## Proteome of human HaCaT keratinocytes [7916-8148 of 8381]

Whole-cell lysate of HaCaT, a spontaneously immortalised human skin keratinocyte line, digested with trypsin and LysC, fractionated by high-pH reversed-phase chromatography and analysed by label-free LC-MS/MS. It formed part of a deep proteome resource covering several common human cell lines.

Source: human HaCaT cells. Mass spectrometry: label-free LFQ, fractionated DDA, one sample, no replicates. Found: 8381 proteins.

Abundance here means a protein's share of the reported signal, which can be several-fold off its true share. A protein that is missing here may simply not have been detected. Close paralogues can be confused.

PHYH (Phytanoyl-CoA dioxygenase, peroxisomal): 0.77 ppm; PDE7A (High affinity 3',5'-cyclic-AMP phosphodiesterase 7A): 0.77 ppm; SGMS1 (Phosphatidylcholine:ceramide cholinephosphotransferase 1): 0.77 ppm; DKK3 (Dickkopf-related protein 3): 0.77 ppm; REX1BD (Required for excision 1-B domain-containing protein): 0.77 ppm; LGALS9/LGALS9C/LGALS9B (Galectin-9): 0.77 ppm; KAT14 (Cysteine-rich protein 2-binding protein): 0.76 ppm; EFCAB7 (EF-hand calcium-binding domain-containing protein 7): 0.76 ppm; CPAP (Centrosomal P4.1-associated protein): 0.76 ppm; TRAF3 (TNF receptor-associated factor 3): 0.76 ppm; SEPSECS (O-phosphoseryl-tRNA(Sec) selenium transferase): 0.76 ppm; TMCO3 (Transmembrane and coiled-coil domain-containing protein 3): 0.76 ppm; A0A2R8Y611: 0.76 ppm; PRPF40B (Pre-mRNA-processing factor 40 homolog B): 0.76 ppm; CHST12 (Carbohydrate sulfotransferase 12): 0.76 ppm; KMT5C (Histone-lysine N-methyltransferase KMT5C): 0.75 ppm; CIBAR1 (CBY1-interacting BAR domain-containing protein 1): 0.75 ppm; RAB3IL1 (Guanine nucleotide exchange factor for Rab-3A): 0.75 ppm; TGIF1 (Homeobox protein TGIF1): 0.75 ppm; SIX5 (Homeobox protein SIX5): 0.75 ppm; PXDN (Peroxidasin homolog): 0.75 ppm; KCNK6 (Potassium channel subfamily K member 6): 0.75 ppm; NPHP3 (Nephrocystin-3): 0.74 ppm; AMN1 (Protein AMN1 homolog): 0.74 ppm; NDEL1: 0.74 ppm; CSPP1 (Centrosome and spindle pole-associated protein 1): 0.74 ppm; RBSN (Rabenosyn-5): 0.74 ppm; DENND6A (Protein DENND6A): 0.74 ppm; GLI3 (Transcriptional activator GLI3): 0.74 ppm; GET1 (Guided entry of tail-anchored proteins factor 1): 0.74 ppm.
PPP2R3C (Serine/threonine-protein phosphatase 2A regulatory subunit B'' subunit gamma): 0.74 ppm; P4HTM (Transmembrane prolyl 4-hydroxylase): 0.74 ppm; CPNE7 (Copine-7): 0.74 ppm; CRACDL (CRACD-like protein): 0.74 ppm; FOXA1 (Hepatocyte nuclear factor 3-alpha): 0.73 ppm; RAB36 (Ras-related protein Rab-36): 0.73 ppm; PROSER3 (Proline and serine rich 3): 0.73 ppm; ST6GALNAC2 (Alpha-N-acetylgalactosaminide alpha-2,6-sialyltransferase 2): 0.73 ppm; S100PBP (S100P-binding protein): 0.73 ppm; ZSWIM1 (Zinc finger SWIM domain-containing protein 1): 0.73 ppm; PDK2 ([Pyruvate dehydrogenase (acetyl-transferring)] kinase isozyme 2, mitochondrial): 0.73 ppm; PPP2R5B (Serine/threonine-protein phosphatase 2A 56 kDa regulatory subunit beta isoform): 0.73 ppm; ISG20 (Interferon-stimulated gene 20 kDa protein): 0.73 ppm; LYST (Lysosomal-trafficking regulator): 0.72 ppm; ENTPD7 (Ectonucleoside triphosphate diphosphohydrolase 7): 0.72 ppm; SGMS2 (Phosphatidylcholine:ceramide cholinephosphotransferase 2): 0.72 ppm; DCUN1D2 (DCN1-like protein 2): 0.72 ppm; FZR1 (Fizzy-related protein homolog): 0.72 ppm; ZNF532 (Zinc finger protein 532): 0.72 ppm; MOB3A (MOB kinase activator 3A): 0.72 ppm; ABRAXAS1 (BRCA1-A complex subunit Abraxas 1): 0.72 ppm; PRKAG2 (5'-AMP-activated protein kinase subunit gamma-2): 0.72 ppm; TTC14 (Tetratricopeptide repeat protein 14): 0.71 ppm; ZFHX3 (Zinc finger homeobox protein 3): 0.71 ppm; KLHL25 (Kelch-like protein 25): 0.71 ppm; PLAT (Tissue-type plasminogen activator): 0.71 ppm; TXNIP (Thioredoxin-interacting protein): 0.71 ppm; PCGF3 (Polycomb group RING finger protein 3): 0.71 ppm; WWC2 (Protein WWC2): 0.71 ppm; RGP1 (RAB6A-GEF complex partner protein 2): 0.71 ppm.
RNF111 (E3 ubiquitin-protein ligase Arkadia): 0.71 ppm; EXT1 (Exostosin-1): 0.71 ppm; HSD3B7 (3 beta-hydroxysteroid dehydrogenase type 7): 0.71 ppm; NCKAP5L (NCK associated protein 5 like): 0.71 ppm; MAPT (Microtubule-associated protein tau): 0.7 ppm; KCTD2 (BTB/POZ domain-containing protein KCTD2): 0.7 ppm; APEX2 (DNA-(apurinic or apyrimidinic site) endonuclease 2): 0.7 ppm; FAM53B (Protein FAM53B): 0.7 ppm; ARL5B (ADP-ribosylation factor-like protein 5B): 0.7 ppm; AZI2 (5-azacytidine-induced protein 2): 0.7 ppm; ACOT4 (Peroxisomal succinyl-coenzyme A thioesterase): 0.69 ppm; IKZF2 (Zinc finger protein Helios): 0.69 ppm; PRKD3 (Serine/threonine-protein kinase D3): 0.69 ppm; POFUT2 (GDP-fucose protein O-fucosyltransferase 2): 0.69 ppm; FOXQ1 (Forkhead box protein Q1): 0.69 ppm; CMIP (C-Maf-inducing protein): 0.69 ppm; SIMC1 (SUMO-interacting motif-containing protein 1): 0.69 ppm; PLEKHG5 (Pleckstrin homology domain-containing family G member 5): 0.69 ppm; RBL2 (Retinoblastoma-like protein 2): 0.69 ppm; CCNE2 (G1/S-specific cyclin-E2): 0.69 ppm; LRRC58 (Leucine-rich repeat-containing protein 58): 0.69 ppm; MFSD8 (Major facilitator superfamily domain-containing protein 8): 0.68 ppm; ING1 (Inhibitor of growth protein 1): 0.68 ppm; PPP1R16A (Protein phosphatase 1 regulatory subunit 16A): 0.68 ppm; BMPR1A (Bone morphogenetic protein receptor type-1A): 0.68 ppm; NEIL2 (Endonuclease 8-like 2): 0.68 ppm; TRIM34 (E3 ubiquitin-protein ligase TRIM34): 0.68 ppm; ZNF524 (Zinc finger protein 524): 0.68 ppm; YDJC (Carbohydrate deacetylase): 0.68 ppm; RNF139 (E3 ubiquitin-protein ligase RNF139): 0.68 ppm.
E2F8 (Transcription factor E2F8): 0.68 ppm; ACTR3B (Actin-related protein 3B): 0.68 ppm; ZNF688 (Zinc finger protein 688): 0.67 ppm; ROBO1 (Roundabout homolog 1): 0.67 ppm; FAM120B (Constitutive coactivator of peroxisome proliferator-activated receptor gamma): 0.67 ppm; ACTMAP (Actin maturation protease): 0.67 ppm; FAM199X (Protein FAM199X): 0.67 ppm; LRRC14 (Leucine-rich repeat-containing protein 14): 0.67 ppm; GALNT11 (Polypeptide N-acetylgalactosaminyltransferase 11): 0.67 ppm; N4BP2 (Nedd4 binding protein 2): 0.66 ppm; NCOA4 (Nuclear receptor coactivator 4): 0.66 ppm; BCOR-RARA (BCL6 corepressor/retinoic acid receptor alpha fusion protein): 0.66 ppm; SIAH2 (E3 ubiquitin-protein ligase SIAH2): 0.66 ppm; SLC22A5 (Organic cation/carnitine transporter 2): 0.66 ppm; CCDC71 (Coiled-coil domain-containing protein 71): 0.66 ppm; TRMT12 (tRNA wybutosine-synthesizing protein 2 homolog): 0.66 ppm; PWWP2B (PWWP domain-containing protein 2B): 0.66 ppm; MSL3/MSL3B (MSL complex subunit 3): 0.65 ppm; PHF1 (PHD finger protein 1): 0.65 ppm; ARV1 (Protein ARV1): 0.65 ppm; SHROOM2 (Protein Shroom2): 0.65 ppm; RFXAP (Regulatory factor X-associated protein): 0.65 ppm; SLF2 (SMC5-SMC6 complex localization factor protein 2): 0.65 ppm; CEP89 (Centrosomal protein of 89 kDa): 0.65 ppm; PHACTR2 (Phosphatase and actin regulator 2): 0.65 ppm; ANKRD13C (Ankyrin repeat domain-containing protein 13C): 0.65 ppm; NR2C2 (Nuclear receptor subfamily 2 group C member 2): 0.65 ppm; G2E3 (G2/M phase-specific E3 ubiquitin-protein ligase): 0.64 ppm; PROSER1 (Proline and serine-rich protein 1): 0.64 ppm; DALRD3 (DALR anticodon-binding domain-containing protein 3): 0.64 ppm.
ZFP37 (Zinc finger protein 37 homolog): 0.64 ppm; OSER1 (Oxidative stress-responsive serine-rich protein 1): 0.64 ppm; STX11 (Syntaxin-11): 0.64 ppm; RFLNB (Refilin-B): 0.64 ppm; PLAU (Urokinase-type plasminogen activator): 0.64 ppm; SGK1 (Serine/threonine-protein kinase Sgk1): 0.63 ppm; ZNF250 (Zinc finger protein 250): 0.63 ppm; MMP28 (Matrix metalloproteinase-28): 0.63 ppm; METTL21A (Protein N-lysine methyltransferase METTL21A): 0.63 ppm; GPANK1 (G patch domain and ankyrin repeat-containing protein 1): 0.63 ppm; KCNN4 (Intermediate conductance calcium-activated potassium channel protein 4): 0.63 ppm; ZFP30 (Zinc finger protein 30 homolog): 0.62 ppm; JOSD1 (Josephin-1): 0.62 ppm; PLEKHA3 (Pleckstrin homology domain-containing family A member 3): 0.62 ppm; LYSMD3 (LysM and putative peptidoglycan-binding domain-containing protein 3): 0.62 ppm; FBXL3 (F-box/LRR-repeat protein 3): 0.62 ppm; RWDD3 (RWD domain-containing protein 3): 0.62 ppm; RPGRIP1L (Protein fantom): 0.62 ppm; ASB1 (Ankyrin repeat and SOCS box protein 1): 0.62 ppm; PKIG (cAMP-dependent protein kinase inhibitor gamma): 0.62 ppm; ERBB3 (Receptor tyrosine-protein kinase erbB-3): 0.62 ppm; ISL2 (Insulin gene enhancer protein ISL-2): 0.62 ppm; MLH3 (DNA mismatch repair protein Mlh3): 0.62 ppm; CINP (Cyclin-dependent kinase 2-interacting protein): 0.61 ppm; SLC25A43 (Solute carrier family 25 member 43): 0.61 ppm; REEP1 (Receptor expression-enhancing protein 1): 0.61 ppm; SREBF2 (Sterol regulatory element-binding protein 2): 0.61 ppm; LOXL1 (Lysyl oxidase homolog 1): 0.61 ppm; BMP7 (Bone morphogenetic protein 7): 0.61 ppm; ZBTB5 (Zinc finger and BTB domain-containing protein 5): 0.61 ppm.
ZBTB33 (Transcriptional regulator Kaiso): 0.61 ppm; LIPT2 (Octanoyl-[acyl-carrier-protein]:protein N-octanoyltransferase LIPT2, mitochondrial): 0.6 ppm; NPRL2 (GATOR1 complex protein NPRL2): 0.6 ppm; SPHK2 (Sphingosine kinase 2): 0.6 ppm; PACC1 (Proton-activated chloride channel): 0.6 ppm; MLLT11 (Protein AF1q): 0.6 ppm; AMER1 (APC membrane recruitment protein 1): 0.59 ppm; SAMD9L (Sterile alpha motif domain-containing protein 9-like): 0.59 ppm; ZNF3 (Zinc finger protein 3): 0.59 ppm; CRAMP1 (Protein cramped-like): 0.59 ppm; SGO1 (Shugoshin 1): 0.59 ppm; DCBLD1 (Discoidin, CUB and LCCL domain-containing protein 1): 0.59 ppm; ZNF618 (Zinc finger protein 618): 0.59 ppm; SNX19 (Sorting nexin-19): 0.58 ppm; B3GNT9 (UDP-GlcNAc:betaGal beta-1,3-N-acetylglucosaminyltransferase 9): 0.58 ppm; PLEKHA6 (Pleckstrin homology domain-containing family A member 6): 0.58 ppm; TPCN2 (Two pore channel protein 2): 0.58 ppm; ENPEP (Glutamyl aminopeptidase): 0.58 ppm; KMT2E (Inactive histone-lysine N-methyltransferase 2E): 0.58 ppm; HOGA1 (4-hydroxy-2-oxoglutarate aldolase, mitochondrial): 0.58 ppm; OSCP1 (Protein OSCP1): 0.58 ppm; DGCR6L/DGCR6 (Protein DGCR6L): 0.58 ppm; C1QTNF6 (Complement C1q tumor necrosis factor-related protein 6): 0.58 ppm; SEZ6L2 (Seizure 6-like protein 2): 0.58 ppm; ZNF649 (Zinc finger protein 649): 0.57 ppm; RAP1GAP (Rap1 GTPase-activating protein 1): 0.57 ppm; APPBP2 (Amyloid protein-binding protein 2): 0.57 ppm; KLHL9 (Kelch-like protein 9): 0.57 ppm; CNTNAP2 (Contactin-associated protein-like 2): 0.57 ppm; NSUN3 (tRNA (cytosine(34)-C(5))-methyltransferase, mitochondrial): 0.57 ppm.
PTPN7 (Tyrosine-protein phosphatase non-receptor type 7): 0.56 ppm; SVIP (Small VCP/p97-interacting protein): 0.56 ppm; STEAP2 (Metalloreductase STEAP2): 0.56 ppm; C15orf61 (Uncharacterized protein C15orf61): 0.56 ppm; TMEM267 (Transmembrane protein 267): 0.56 ppm; RNF4 (E3 ubiquitin-protein ligase RNF4): 0.56 ppm; ABHD13 (Protein ABHD13): 0.56 ppm; WDR90 (WD repeat-containing protein 90): 0.56 ppm; ASB3 (Ankyrin repeat and SOCS box protein 3): 0.56 ppm; ZNF526 (Zinc finger protein 526): 0.56 ppm; IMMP2L (Mitochondrial inner membrane protease subunit 2): 0.56 ppm; SLC2A9 (Solute carrier family 2, facilitated glucose transporter member 9): 0.55 ppm; ZNF407 (Zinc finger protein 407): 0.55 ppm; TMEM248 (Transmembrane protein 248): 0.55 ppm; POC1B (POC1 centriolar protein homolog B): 0.55 ppm; PITPNM2 (Membrane-associated phosphatidylinositol transfer protein 2): 0.55 ppm; ZNF236 (Zinc finger protein 236): 0.55 ppm; ZNF189 (Zinc finger protein 189): 0.54 ppm; ZNF205 (Transcriptional repressor RHIT): 0.54 ppm; FGD1 (FYVE, RhoGEF and PH domain-containing protein 1): 0.54 ppm; MFSD4B (Sodium-dependent glucose transporter 1): 0.54 ppm; SLC66A3 (Solute carrier family 66 member 3): 0.54 ppm; ZNF410 (Zinc finger protein 410): 0.54 ppm; PAM (Peptidyl-glycine alpha-amidating monooxygenase): 0.53 ppm; ABHD17C (Alpha/beta hydrolase domain-containing protein 17C): 0.53 ppm; BTD (Biotinidase): 0.53 ppm; ZNF496 (Zinc finger protein 496): 0.53 ppm; TOP1MT (DNA topoisomerase I): 0.53 ppm; PTPRU (Receptor-type tyrosine-protein phosphatase U): 0.53 ppm; CRPPA (D-ribitol-5-phosphate cytidylyltransferase): 0.53 ppm.
SBNO2 (Protein strawberry notch homolog 2): 0.53 ppm; ARHGEF39 (Rho guanine nucleotide exchange factor 39): 0.53 ppm; PCGF5 (Polycomb group RING finger protein 5): 0.53 ppm; MSRB2 (Methionine-R-sulfoxide reductase B2, mitochondrial): 0.52 ppm; B4E138 (cDNA FLJ50940, highly similar to PHD finger protein 6): 0.52 ppm; TTLL5 (Tubulin polyglutamylase TTLL5): 0.52 ppm; GAS2L3 (GAS2-like protein 3): 0.52 ppm; TMEM138 (Transmembrane protein 138): 0.52 ppm; NACC2 (Nucleus accumbens-associated protein 2): 0.52 ppm; TAF1A (TATA box-binding protein-associated factor RNA polymerase I subunit A): 0.52 ppm; GMCL1 (Germ cell-less protein-like 1): 0.52 ppm; SLC29A3 (Equilibrative nucleoside transporter 3): 0.52 ppm; ERCC8 (DNA excision repair protein ERCC-8): 0.52 ppm; UST (Uronyl 2-sulfotransferase): 0.51 ppm; BCAS4 (Breast carcinoma amplified sequence 4): 0.51 ppm; CUEDC1 (CUE domain-containing protein 1): 0.51 ppm; UBXN2B (UBX domain-containing protein 2B): 0.51 ppm; TGFA (Protransforming growth factor alpha): 0.51 ppm; CD99L2 (CD99 antigen-like protein 2): 0.51 ppm; WHR1 (Winged helix repair factor 1): 0.51 ppm; BHLHE40 (Class E basic helix-loop-helix protein 40): 0.5 ppm; CDKN1B (Cyclin-dependent kinase inhibitor 1B): 0.5 ppm; DLX3 (Homeobox protein DLX-3): 0.5 ppm.